== t-SNARE coiled-coil homology domain-containing protein (RCJMB04_4l20), Gallus gallus ==

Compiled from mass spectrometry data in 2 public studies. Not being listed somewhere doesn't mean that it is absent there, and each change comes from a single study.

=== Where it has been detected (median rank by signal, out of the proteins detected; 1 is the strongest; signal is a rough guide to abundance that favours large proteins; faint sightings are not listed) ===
chondrogenic micromass culture  no. 3500 of 5900 (1 study)

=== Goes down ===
day 15 vs day 1 of chondrogenic culture, in chondrogenic micromass cultures from chicken embryonic limb bud chondroprogenitor cells: quantified only in Day 1 (n=3)
day 6 vs day 1 of chondrogenic culture, in chondrogenic micromass cultures from chicken embryonic limb bud chondroprogenitor cells: quantified only in Day 1 (n=3)

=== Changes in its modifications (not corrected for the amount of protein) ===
S161 phosphorylation (Q5ZLV0): 4 h incubation at 37.8 °C vs diapause, in chicken embryos (blastoderm): 1.4x lower (n=3)